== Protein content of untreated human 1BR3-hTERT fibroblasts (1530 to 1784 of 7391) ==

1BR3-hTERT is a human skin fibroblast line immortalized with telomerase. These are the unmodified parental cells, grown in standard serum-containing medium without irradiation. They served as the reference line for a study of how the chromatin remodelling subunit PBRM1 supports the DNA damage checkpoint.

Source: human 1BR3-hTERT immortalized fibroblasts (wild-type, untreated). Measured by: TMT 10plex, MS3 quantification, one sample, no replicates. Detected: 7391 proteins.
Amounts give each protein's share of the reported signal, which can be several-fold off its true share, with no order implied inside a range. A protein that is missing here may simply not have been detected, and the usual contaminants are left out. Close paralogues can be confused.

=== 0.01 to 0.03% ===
AARS2 (Alanine--tRNA ligase, mitochondrial)
AASS (Alpha-aminoadipic semialdehyde synthase, mitochondrial)
ABCC1 (Multidrug resistance-associated protein 1)
ABCF3 (ATP-binding cassette sub-family F member 3)
ADRM1 (Proteasomal ubiquitin receptor ADRM1)
AKAP8 (A-kinase anchor protein 8)
ANP32E (Acidic leucine-rich nuclear phosphoprotein 32 family member E)
APP (Amyloid-beta precursor protein)
ARF1 (ADP-ribosylation factor 1)
ARFIP1 (Arfaptin-1)
ARHGAP18 (Rho GTPase-activating protein 18)
ARHGDIB (Rho GDP-dissociation inhibitor 2)
ARMC6 (Armadillo repeat-containing protein 6)
ARPC1A (Actin-related protein 2/3 complex subunit 1A)
ASH2L (Set1/Ash2 histone methyltransferase complex subunit ASH2)
ATP1B3 (Sodium/potassium-transporting ATPase subunit beta-3)
ATP2C1 (Calcium-transporting ATPase type 2C member 1)
ATP5MG (ATP synthase F(0) complex subunit g, mitochondrial)
ATP5PO (ATP synthase peripheral stalk subunit OSCP, mitochondrial)
AXL (Tyrosine-protein kinase receptor UFO)
BIN1 (Myc box-dependent-interacting protein 1)
C9orf78 (Splicing factor C9orf78)
CACNA2D1 (Voltage-dependent calcium channel subunit alpha-2/delta-1)
CALCOCO2 (Calcium-binding and coiled-coil domain-containing protein 2)
CASK (Peripheral plasma membrane protein CASK)
CAVIN3 (Caveolae-associated protein 3)
CD151 (CD151 antigen)
CDK2 (Cyclin-dependent kinase 2)
CDK5RAP3 (CDK5 regulatory subunit-associated protein 3)
CDKN2AIP (CDKN2A-interacting protein)
CEMIP2 (Cell surface hyaluronidase CEMIP2)
CEP55 (Centrosomal protein of 55 kDa)
CFL2 (Cofilin-2)
CHAF1A (Chromatin assembly factor 1 subunit A)
CLASP2 (CLIP-associating protein 2)
CLIP2 (CAP-Gly domain-containing linker protein 2)
CLNS1A (Methylosome subunit pICln)
CLPTM1 (Putative lipid scramblase CLPTM1)
CMTR1 (Cap-specific mRNA (nucleoside-2'-O-)-methyltransferase 1)
COG1 (Conserved oligomeric Golgi complex subunit 1)
COL5A2 (Collagen alpha-2(V) chain)
COPS5 (COP9 signalosome complex subunit 5)
COX5A (Cytochrome c oxidase subunit 5A, mitochondrial)
CPOX (Oxygen-dependent coproporphyrinogen-III oxidase, mitochondrial)
CRK (Adapter molecule crk)
CRKL (Crk-like protein)
CTSB (Cathepsin B)
CWF19L1 (CWF19-like protein 1)
CYB5R3 (NADH-cytochrome b5 reductase 3)
CYP51A1 (Lanosterol 14-alpha demethylase)
DCPS (m7GpppX diphosphatase)
DDX10 (Probable ATP-dependent RNA helicase DDX10)
DDX3X (ATP-dependent RNA helicase DDX3X)
DDX49 (Probable ATP-dependent RNA helicase DDX49)
DERA (Deoxyribose-phosphate aldolase)
DIAPH2 (Protein diaphanous homolog 2)
DIS3L2 (DIS3-like exonuclease 2)
DNAJB4 (DnaJ homolog subfamily B member 4)
DNAJC3 (DnaJ homolog subfamily C member 3)
DNM1 (Dynamin-1)
DOCK5 (Dedicator of cytokinesis protein 5)
DYNLL1 (Dynein light chain 1, cytoplasmic)
ECE1 (Endothelin-converting enzyme 1)
EIF3F (Eukaryotic translation initiation factor 3 subunit F)
EIF3J (Eukaryotic translation initiation factor 3 subunit J)
ELOA (Elongin-A)
EMG1 (Ribosomal RNA small subunit methyltransferase NEP1)
EML4 (Echinoderm microtubule-associated protein-like 4)
EPG5 (Ectopic P granules protein 5 homolog)
EPHX1 (Epoxide hydrolase 1)
ESD (S-formylglutathione hydrolase)
ESYT2 (Extended synaptotagmin-2)
EWSR1 (RNA-binding protein EWS)
EXOC5 (Exocyst complex component 5)
EXOC7 (Exocyst complex component 7)
FAF2 (FAS-associated factor 2)
FAM3C (Protein FAM3C)
FAR1 (Fatty acyl-CoA reductase 1)
FARSA (Phenylalanine--tRNA ligase alpha subunit)
FKBP3 (Peptidyl-prolyl cis-trans isomerase FKBP3)
FKBP5 (Peptidyl-prolyl cis-trans isomerase FKBP5)
FNDC3A (Fibronectin type-III domain-containing protein 3A)
FSTL1 (Follistatin-related protein 1)
GAK (Cyclin-G-associated kinase)
GALNT5 (Polypeptide N-acetylgalactosaminyltransferase 5)
GNA13 (Guanine nucleotide-binding protein subunit alpha-13)
GNAS (Guanine nucleotide-binding protein G(s) subunit alpha isoforms XLas)
GOLIM4 (Golgi integral membrane protein 4)
GOLM2 (Protein GOLM2)
GPATCH8 (G patch domain-containing protein 8)
GRIPAP1 (GRIP1-associated protein 1)
GRWD1 (Glutamate-rich WD repeat-containing protein 1)
GSTM3 (Glutathione S-transferase Mu 3)
GTF2F1 (General transcription factor IIF subunit 1)
HELZ2 (3'-5' exoribonuclease HELZ2)
HIP1R (Huntingtin-interacting protein 1-related protein)
HSD17B12 (Very-long-chain 3-oxoacyl-CoA reductase)
HSPA13 (Heat shock 70 kDa protein 13)
IDH2 (Isocitrate dehydrogenase [NADP], mitochondrial)
IDI1 (Isopentenyl-diphosphate Delta-isomerase 1)
ITGA3 (Integrin alpha-3)
ITSN1 (Intersectin-1)
ITSN2 (Intersectin-2)
KDM1A (Lysine-specific histone demethylase 1A)
KIF14 (Kinesin-like protein KIF14)
KIFBP (KIF-binding protein)
KMT2A (Histone-lysine N-methyltransferase 2A)
LAMB2 (Laminin subunit beta-2)
LARP4B (La-related protein 4B)
LARS2 (Leucine--tRNA ligase, mitochondrial)
LEMD3 (Inner nuclear membrane protein Man1)
LIMS1 (LIM and senescent cell antigen-like-containing domain protein 1)
LOXL2 (Lysyl oxidase homolog 2)
LPXN (Leupaxin)
LTN1 (E3 ubiquitin-protein ligase listerin)
MACROH2A1 (Core histone macro-H2A.1)
MAP1S (Microtubule-associated protein 1S)
MAPK1 (Mitogen-activated protein kinase 1)
MCM3AP (Germinal-center associated nuclear protein)
ME1 (NADP-dependent malic enzyme)
MEPCE (7SK snRNA methylphosphate capping enzyme)
METAP1 (Methionine aminopeptidase 1)
MID1 (E3 ubiquitin-protein ligase Midline-1)
MPDZ (Multiple PDZ domain protein)
MRPL37 (Large ribosomal subunit protein mL37)
MRPS25 (Small ribosomal subunit protein mS25)
MRTO4 (mRNA turnover protein 4 homolog)
MT2A (Metallothionein-2)
NAA25 (N-alpha-acetyltransferase 25, NatB auxiliary subunit)
NANS (N-acetylneuraminate-9-phosphate synthase)
NCSTN (Nicastrin)
NELFCD (Negative elongation factor C/D)
NF2 (Merlin)
NFIC (Nuclear factor 1 C-type)
NLN (Neurolysin, mitochondrial)
NMT1 (Glycylpeptide N-tetradecanoyltransferase 1)
NOB1 (RNA-binding protein NOB1)
NOL8 (Nucleolar protein 8)
NOSIP (Nitric oxide synthase-interacting protein)
NQO1 (NAD(P)H dehydrogenase [quinone] 1)
NRG1 (Pro-neuregulin-1, membrane-bound isoform)
NSD2 (Histone-lysine N-methyltransferase NSD2)
NUF2 (Kinetochore protein Nuf2)
NXN (Nucleoredoxin)
ORC3 (Origin recognition complex subunit 3)
OXSR1 (Serine/threonine-protein kinase OSR1)
P3H3 (Prolyl 3-hydroxylase 3)
PACS1 (Phosphofurin acidic cluster sorting protein 1)
PAF1 (RNA polymerase II-associated factor 1 homolog)
PALS1 (Protein PALS1)
PCBP2 (Poly(rC)-binding protein 2)
PGM1 (Phosphoglucomutase-1)
PGM3 (Phosphoacetylglucosamine mutase)
PHAX (Phosphorylated adapter RNA export protein)
PHF6 (PHD finger protein 6)
PIK3C3 (Phosphatidylinositol 3-kinase catalytic subunit type 3)
PLEKHA5 (Pleckstrin homology domain-containing family A member 5)
PLK1 (Serine/threonine-protein kinase PLK1)
PMM2 (Phosphomannomutase 2)
PMPCB (Mitochondrial-processing peptidase subunit beta)
PNPLA6 (Patatin-like phospholipase domain-containing protein 6)
POGLUT2 (Protein O-glucosyltransferase 2)
POGZ (Pogo transposable element with ZNF domain)
POLDIP2 (Polymerase delta-interacting protein 2)
PPIF (Peptidyl-prolyl cis-trans isomerase F, mitochondrial)
PPIL2 (RING-type E3 ubiquitin-protein ligase PPIL2)
PPIP5K2 (Inositol hexakisphosphate and diphosphoinositol-pentakisphosphate kinase 2)
PPP2R2A (Serine/threonine-protein phosphatase 2A 55 kDa regulatory subunit B alpha isoform)
PPP2R5D (Serine/threonine-protein phosphatase 2A 56 kDa regulatory subunit delta isoform)
PRKAG1 (5'-AMP-activated protein kinase subunit gamma-1)
PRKAR2A (cAMP-dependent protein kinase type II-alpha regulatory subunit)
PSMB7 (Proteasome subunit beta type-7)
PTPN14 (Tyrosine-protein phosphatase non-receptor type 14)
QKI (KH domain-containing RNA-binding protein QKI)
RAB18 (Ras-related protein Rab-18)
RAB35 (Ras-related protein Rab-35)
RAB3B (Ras-related protein Rab-3B)
RAB5C (Ras-related protein Rab-5C)
RAE1 (mRNA export factor RAE1)
RASA1 (Ras GTPase-activating protein 1)
RASA3 (Ras GTPase-activating protein 3)
RBBP6 (E3 ubiquitin-protein ligase RBBP6)
RBM12B (RNA-binding protein 12B)
RBM17 (Splicing factor 45)
RBM19 (Probable RNA-binding protein 19)
RBM26 (RNA-binding protein 26)
RBM8A (RNA-binding protein 8A)
RBMX (RNA-binding motif protein, X chromosome)
RELL1 (RELT-like protein 1)
REPS1 (RalBP1-associated Eps domain-containing protein 1)
RFC1 (Replication factor C subunit 1)
RO60 (RNA-binding protein RO60)
RPF2 (Ribosome production factor 2 homolog)
RPL36 (Large ribosomal subunit protein eL36)
RPRD1B (Regulation of nuclear pre-mRNA domain-containing protein 1B)
RPS14 (Small ribosomal subunit protein uS11)
RPS21 (Small ribosomal subunit protein eS21)
RRM2 (Ribonucleoside-diphosphate reductase subunit M2)
RRP8 (Ribosomal RNA-processing protein 8)
RUFY1 (RUN and FYVE domain-containing protein 1)
SAMM50 (Sorting and assembly machinery component 50 homolog)
SEC16A (Protein transport protein Sec16A)
SEC63 (Translocation protein SEC63 homolog)
SERPINB8 (Serpin B8)
SKIC8 (Superkiller complex protein 8)
SLC30A1 (Proton-coupled zinc antiporter SLC30A1)
SMARCE1 (SWI/SNF-related matrix-associated actin-dependent regulator of chromatin subfamily E member 1)
SMC6 (Structural maintenance of chromosomes protein 6)
SNAP29 (Synaptosomal-associated protein 29)
SNTB1 (Beta-1-syntrophin)
SNX5 (Sorting nexin-5)
SPTLC1 (Serine palmitoyltransferase 1)
SRPK2 (SRSF protein kinase 2)
SRSF11 (Serine/arginine-rich splicing factor 11)
SRSF6 (Serine/arginine-rich splicing factor 6)
SRSF9 (Serine/arginine-rich splicing factor 9)
STAM2 (Signal transducing adapter molecule 2)
STK10 (Serine/threonine-protein kinase 10)
STXBP3 (Syntaxin-binding protein 3)
SUCLG1 (Succinate--CoA ligase [ADP/GDP-forming] subunit alpha, mitochondrial)
SURF6 (Surfeit locus protein 6)
SYNE3 (Nesprin-3)
TARS2 (Threonine--tRNA ligase, mitochondrial)
TBCD (Tubulin-specific chaperone D)
TBL2 (Transducin beta-like protein 2)
TCAF1 (TRPM8 channel-associated factor 1)
TECR (Very-long-chain enoyl-CoA reductase)
TGFB1I1 (Transforming growth factor beta-1-induced transcript 1 protein)
TIMM50 (Mitochondrial import inner membrane translocase subunit TIM50)
TMED10 (Transmembrane emp24 domain-containing protein 10)
TMTC3 (Protein O-mannosyl-transferase TMTC3)
TRIOBP (TRIO and F-actin-binding protein)
TRIP6 (Thyroid receptor-interacting protein 6)
TRRAP (Transformation/transcription domain-associated protein)
TUBG1 (Tubulin gamma-1 chain)
TWF1 (Twinfilin-1)
TYMS (Thymidylate synthase)
UAP1L1 (UDP-N-acetylhexosamine pyrophosphorylase-like protein 1)
UBXN1 (UBX domain-containing protein 1)
UFD1 (Ubiquitin recognition factor in ER-associated degradation protein 1)
UPF2 (Regulator of nonsense transcripts 2)
UTP18 (U3 small nucleolar RNA-associated protein 18 homolog)
VAC14 (Protein VAC14 homolog)
VIRMA (Protein virilizer homolog)
WASHC5 (WASH complex subunit 5)
WDR33 (pre-mRNA 3' end processing protein WDR33)
WDR75 (WD repeat-containing protein 75)
WFS1 (Wolframin)
WNK1 (Serine/threonine-protein kinase WNK1)
WTAP (Pre-mRNA-splicing regulator WTAP)
YARS2 (Tyrosine--tRNA ligase, mitochondrial)
ZFYVE16 (Zinc finger FYVE domain-containing protein 16)
ZMPSTE24 (CAAX prenyl protease 1 homolog)
ZNF207 (BUB3-interacting and GLEBS motif-containing protein ZNF207)
ZW10 (Centromere/kinetochore protein zw10 homolog)